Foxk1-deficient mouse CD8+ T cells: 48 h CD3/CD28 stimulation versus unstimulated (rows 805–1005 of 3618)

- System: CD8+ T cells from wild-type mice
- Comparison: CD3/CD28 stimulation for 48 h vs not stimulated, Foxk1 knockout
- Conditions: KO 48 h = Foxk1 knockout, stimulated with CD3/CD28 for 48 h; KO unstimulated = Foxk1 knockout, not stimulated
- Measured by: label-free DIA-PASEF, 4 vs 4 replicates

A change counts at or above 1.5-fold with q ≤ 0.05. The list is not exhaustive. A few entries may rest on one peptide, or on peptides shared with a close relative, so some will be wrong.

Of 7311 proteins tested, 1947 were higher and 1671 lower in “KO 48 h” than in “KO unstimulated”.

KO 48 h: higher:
gene	name	fold	consistent_replicates
Txndc9	Thioredoxin domain-containing protein 9	3.6x	4/4
Cdk6	Cyclin-dependent kinase 6	3.6x	4/4
Tarbp1	tRNA (guanosine(18)-2'-O)-methyltransferase TARBP1	3.6x	4/4
Pvr	Poliovirus receptor	3.6x	4/4
Usp37	Ubiquitin carboxyl-terminal hydrolase	3.6x	4/4
F13a1	Coagulation factor XIII A chain	3.6x	4/4
Zwint	Outer kinetochore KNL1 complex subunit ZWINT	3.6x	4/4
Ddx20	Probable ATP-dependent RNA helicase DDX20	3.6x	4/4
Cd82	CD82 antigen	3.6x	4/4
Hsd17b7	3-keto-steroid reductase/17-beta-hydroxysteroid dehydrogenase 7	3.6x	4/4
Lztr1	Leucine-zipper-like transcriptional regulator 1	3.6x	4/4
Ifnar1	Interferon alpha/beta receptor 1	3.6x	4/4
Prdx4	Peroxiredoxin-4	3.6x	4/4
Pmf1	Polyamine-modulated factor 1	3.6x	4/4
Cry1	Cryptochrome-1	3.6x	4/4
Kdm4b	Lysine-specific demethylase 4B	3.6x	4/4
Aurkaip1	Small ribosomal subunit protein mS38	3.6x	4/4
Mgme1	Mitochondrial genome maintenance exonuclease 1	3.6x	4/4
Id3	DNA-binding protein inhibitor ID-3	3.6x	4/4
Lin7c	Protein lin-7 homolog C	3.5x	4/4
Samsn1	SAM domain-containing protein SAMSN-1	3.5x	4/4
Znrd2	Protein ZNRD2	3.5x	4/4
Gemin4	Gem (Nuclear organelle) associated protein 4	3.5x	4/4
Tfdp1	Transcription factor Dp-1	3.5x	4/4
Heatr3	HEAT repeat-containing protein 3	3.5x	4/4
Eif2a	Eukaryotic translation initiation factor 2A	3.5x	4/4
Pals2	Protein PALS2	3.5x	4/4
Gbp2	Guanylate-binding protein 2	3.5x	4/4
Iap	IgE-binding protein	3.5x	4/4
St6galnac4	Alpha-N-acetyl-neuraminyl-2,3-beta-galactosyl-1,3-N-acetyl-galactosaminide alpha-2,6-sialyltransferase	3.5x	4/4
Csde1	Cold shock domain-containing protein E1	3.5x	4/4
Clasp1	CLIP associating protein 1	3.5x	4/4
Gid4	Glucose-induced degradation protein 4 homolog	3.5x	4/4
Ncaph2	Condensin-2 complex subunit H2	3.5x	4/4
Iars1	Isoleucine--tRNA ligase, cytoplasmic	3.5x	4/4
Nmd3	60S ribosomal export protein NMD3	3.5x	4/4
Ezh2	Histone-lysine N-methyltransferase EZH2	3.5x	4/4
Atpsckmt	ATP synthase subunit C lysine N-methyltransferase	3.4x	4/4
Ntmt1	N-terminal Xaa-Pro-Lys N-methyltransferase 1	3.4x	4/4
Ybx3	Y-box-binding protein 3	3.4x	4/4
Igf2bp3	Insulin-like growth factor 2 mRNA-binding protein 3	3.4x	3/3
B3GNT2	N-acetyllactosaminide beta-1,3-N-acetylglucosaminyltransferase 2	3.4x	4/4
Zfand5	AN1-type zinc finger protein 5	3.4x	4/4
Tnrc6a	Trinucleotide repeat-containing gene 6A protein	3.4x	4/4
Cdk2	Cyclin-dependent kinase 2	3.4x	4/4
Pnpla6	Patatin-like phospholipase domain-containing protein 6	3.4x	4/4
Srm	Spermidine synthase	3.4x	4/4
Ttc27	Tetratricopeptide repeat protein 27	3.4x	4/4
Mapre2	Microtubule-associated protein RP/EB family member 2	3.4x	4/4
Casp8ap2	CASP8-associated protein 2	3.4x	4/4
Tcf3	Transcription factor 3	3.4x	4/4
Polr3g	DNA-directed RNA polymerase III subunit RPC7	3.3x	4/4
Acsl3	Fatty acid CoA ligase Acsl3	3.3x	4/4
Pou2af1	POU domain class 2-associating factor 1	3.3x	4/4
Cpped1	Serine/threonine-protein phosphatase CPPED1	3.3x	4/4
Dus2	tRNA-dihydrouridine(20) synthase [NAD(P)+]-like	3.3x	4/4
Rpl22l1	Ribosomal protein eL22-like 1	3.3x	4/4
Gm55359	Predicted gene, 55359	3.3x	4/4
Bag3	BAG family molecular chaperone regulator 3	3.3x	4/4
Stk38l	Serine/threonine-protein kinase 38-like	3.3x	4/4
Thada	tRNA (32-2'-O)-methyltransferase regulator THADA	3.3x	4/4
Kdm6b	Lysine-specific demethylase 6B	3.3x	4/4
Mns1	Meiosis-specific nuclear structural protein 1	3.3x	4/4
Gemin8	Gem-associated protein 8	3.3x	4/4
Foxk2	Forkhead box protein K2	3.3x	4/4
Ube2o	(E3-independent) E2 ubiquitin-conjugating enzyme UBE2O	3.3x	4/4
Prkci	Protein kinase C iota type	3.3x	4/4
Usp42	Ubiquitin carboxyl-terminal hydrolase 42	3.3x	4/4
Srebf2	Sterol regulatory element-binding protein 2	3.2x	4/4
Umps	Uridine 5'-monophosphate synthase	3.2x	4/4
Nap1l1	Nucleosome assembly protein 1-like 1	3.2x	4/4
Cyba	Cytochrome b-245 light chain	3.2x	4/4
Nat9	Alpha/beta-tubulin-N-acetyltransferase 9	3.2x	4/4
Nfkb2	Nuclear factor NF-kappa-B p100 subunit	3.2x	4/4
Pomp	Proteasome maturation protein	3.2x	4/4
Mad2l1	Mitotic spindle assembly checkpoint protein MAD2A	3.2x	4/4
Slc35f2	Solute carrier family 35 member F2	3.2x	4/4
Pinx1	PIN2/TERF1-interacting telomerase inhibitor 1	3.2x	4/4
Sh3rf1	E3 ubiquitin-protein ligase SH3RF1	3.2x	4/4

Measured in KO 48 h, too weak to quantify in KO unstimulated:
gene_name	name	replicates_detected
Akr1c18	Aldo-keto reductase family 1 member C18	4/4
Frmd6	FERM domain-containing protein 6	4/4
Zmynd19	Zinc finger MYND domain-containing protein 19	4/4
Senp2	Sentrin-specific protease 2	4/4
Nfil3	Nuclear factor interleukin-3-regulated protein	4/4
Smpdl3b	Acid sphingomyelinase-like phosphodiesterase 3b	4/4
Crim1	Cysteine-rich motor neuron 1 protein	4/4
Slc9a8	Sodium/hydrogen exchanger 8	4/4
Lamc1	Laminin, gamma 1	4/4
Cd83	CD83 antigen	4/4
Stk40	Serine/threonine-protein kinase 40	4/4
Rassf7	Ras association domain-containing protein 7	4/4
Arhgap21	Rho GTPase-activating protein 21	4/4
Sgo1	Shugoshin 1	4/4
Gpt2	Alanine aminotransferase 2	4/4
Cdkn1a	Cyclin-dependent kinase inhibitor 1	4/4
Rnf26	E3 ubiquitin-protein ligase RNF26	4/4
Ints6l	Integrator complex subunit 6 like	4/4
Tube1	Tubulin epsilon chain	4/4
Plin2	Perilipin-2	4/4
Batf3	Basic leucine zipper transcriptional factor ATF-like 3	4/4
Ccl9	C-C motif chemokine 9	4/4
Atp8b4	Phospholipid-transporting ATPase	4/4
Psrc1	Proline/serine-rich coiled-coil protein 1	4/4
St14	Suppressor of tumorigenicity 14 protein homolog	4/4
Glce	D-glucuronyl C5-epimerase	4/4
Dusp4	Dual specificity protein phosphatase 4	4/4
Ccdc85c	Coiled-coil domain-containing protein 85C	4/4
Zeb2	Zinc finger E-box-binding homeobox 2	4/4
Bspry	B box and SPRY domain-containing protein	4/4
Cemip2	Cell surface hyaluronidase	4/4
Aplp2	Amyloid beta (A4) precursor-like protein 2	4/4
Inppl1	Phosphatidylinositol 3,4,5-trisphosphate 5-phosphatase 2	4/4
Arl6	ADP-ribosylation factor-like protein 6	4/4
Caprin2	Caprin-2	4/4
Zdhhc9	Palmitoyltransferase ZDHHC9	4/4
Acsl6	Long-chain-fatty-acid--CoA ligase	4/4
Tnfrsf8	Tumor necrosis factor receptor superfamily member 8	4/4
Gm14403	Predicted gene 14403	4/4
Sesn2	Sestrin-2	4/4
Slc9b2	Sodium/hydrogen exchanger 9B2	4/4
Oip5	Protein Mis18-beta	4/4
Gem	GTP-binding protein GEM	4/4

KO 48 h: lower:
gene	name	fold	consistent_replicates
Vkorc1	Vitamin K epoxide reductase complex subunit 1	3.5x	4/4
Cox7c	Cytochrome c oxidase subunit 7C, mitochondrial	3.5x	4/4
Arhgap25	Rho GTPase-activating protein 25	3.5x	4/4
Cep135	Centrosomal protein of 135 kDa	3.5x	4/4
Acox3	Peroxisomal acyl-coenzyme A oxidase 3	3.5x	4/4
Runx1	Runt-related transcription factor	3.5x	4/4
Cpt1a	Carnitine O-palmitoyltransferase 1, liver isoform	3.5x	4/4
Trim65	E3 ubiquitin-protein ligase TRIM65	3.5x	4/4
Anxa5	Annexin A5	3.5x	4/4
Chmp1b2	Charged multivesicular body protein 1B2	3.4x	4/4
Naxe	NAD(P)H-hydrate epimerase	3.4x	4/4
Card19	Caspase recruitment domain-containing protein 19	3.4x	4/4
Tspo	Translocator protein	3.4x	4/4
Tha1	L-threonine aldolase	3.4x	4/4
Dennd1c	DENN domain-containing protein 1C	3.4x	4/4
Samd9l	Sterile alpha motif domain-containing protein 9-like	3.4x	4/4
Gbp9	Guanylate-binding protein 9	3.4x	4/4
Chmp1b1	Charged multivesicular body protein 1B1	3.4x	4/4
Pcif1	mRNA (2'-O-methyladenosine-N(6)-)-methyltransferase	3.4x	4/4
Clybl	Citramalyl-CoA lyase, mitochondrial	3.4x	4/4
Mpz	Myelin protein P0	3.4x	3/3
Fbxl8	F-box/LRR-repeat protein 8	3.4x	4/4
Acsf2	Medium-chain acyl-CoA ligase ACSF2, mitochondrial	3.3x	4/4
Lypla2	Acyl-protein thioesterase 2	3.3x	4/4
Spcs3	Signal peptidase complex subunit 3	3.3x	4/4
Ifit2	Ifit2 protein	3.3x	3/3
Aldh6a1	Methylmalonate-semialdehyde/malonate-semialdehyde dehydrogenase [acylating], mitochondrial	3.3x	4/4
Syne1	Spectrin repeat containing, nuclear envelope 1	3.3x	4/4
Lasp1	LIM and SH3 domain protein 1	3.3x	4/4
Rnf6	E3 ubiquitin-protein ligase RNF6	3.3x	4/4
Rnaset2a/Rnaset2b	Ribonuclease T2-A	3.3x	4/4
Anxa6	Annexin A6	3.3x	4/4
Sh3kbp1	SH3 domain-containing kinase-binding protein 1	3.3x	4/4
Rabif	Guanine nucleotide exchange factor MSS4	3.3x	4/4
Ago1	Protein argonaute-1	3.3x	4/4
Evl	Ena/VASP-like protein	3.3x	4/4
Trim34a	E3 ubiquitin-protein ligase TRIM34A	3.3x	4/4
Pik3r1	Phosphatidylinositol 3-kinase regulatory subunit alpha	3.3x	4/4
Rac2	Ras-related C3 botulinum toxin substrate 2	3.3x	4/4
Atp5me	ATP synthase F(0) complex subunit e, mitochondrial	3.2x	4/4
Capns1	Calpain small subunit 1	3.2x	4/4
Mthfsl	5-formyltetrahydrofolate cyclo-ligase	3.2x	3/3
Otulinl	Inactive ubiquitin thioesterase OTULINL	3.2x	4/4
Itgb3	Integrin beta-3	3.2x	4/4
Mpo	Myeloperoxidase	3.2x	3/3
Gimap4	GTPase IMAP family member 4	3.2x	4/4
Galk2	N-acetylgalactosamine kinase	3.2x	4/4
Prkcb	Protein kinase C beta type	3.2x	4/4
Myadm	Myeloid-associated differentiation marker	3.2x	2/2
Kcnab1	Voltage-gated potassium channel subunit beta-1	3.2x	3/3
Isg20	Interferon-stimulated gene 20 kDa protein	3.2x	4/4
Osbpl5	Oxysterol-binding protein-related protein 5	3.2x	4/4
Tax1bp3	Tax1-binding protein 3	3.2x	4/4
Psmb9	Proteasome subunit beta	3.2x	4/4
Dgka	Diacylglycerol kinase alpha	3.1x	4/4
Cd3g	T-cell surface glycoprotein CD3 gamma chain	3.1x	4/4
Trp53i11	Tumor protein p53-inducible protein 11	3.1x	4/4
Bet1l	BET1-like protein	3.1x	3/3
Aldh3a2	Aldehyde dehydrogenase family 3 member A2	3.1x	4/4
Cybc1	Cytochrome b-245 chaperone 1	3.1x	4/4
Ddah2	Putative hydrolase DDAH2	3.1x	4/4
Neil1	Endonuclease 8-like 1	3.1x	4/4
Sit1	Signaling threshold-regulating transmembrane adapter 1	3.1x	4/4
Pitpnm1	Membrane-associated phosphatidylinositol transfer protein 1	3.1x	4/4
H2-M3	Histocompatibility 2, M region locus 3	3.1x	4/4
Pag1	Phosphoprotein associated with glycosphingolipid-enriched microdomains 1	3.1x	4/4
Pgghg	Protein-glucosylgalactosylhydroxylysine glucosidase	3.1x	4/4
Zfp953	Zinc finger protein 953	3.1x	4/4
Cbx1	Chromobox protein homolog 1	3.1x	4/4
Stk4	Serine/threonine-protein kinase 4	3.1x	4/4
Ostf1	Osteoclast-stimulating factor 1	3.1x	4/4
Slc25a12	Electrogenic aspartate/glutamate antiporter SLC25A12, mitochondrial	3.1x	4/4
Stk17b	Serine/threonine-protein kinase 17B	3.1x	4/4
Ak3	GTP:AMP phosphotransferase AK3, mitochondrial	3.1x	4/4
Q80X32	UPF0461 protein C5orf24 homolog	3x	4/4
Hdhd5	Haloacid dehalogenase-like hydrolase domain-containing 5	3x	4/4
Slc14a1	Urea transporter 1	3x	2/2
Cnn2	Calponin-2	3x	4/4
Bin2	Bridging integrator 2	3x	4/4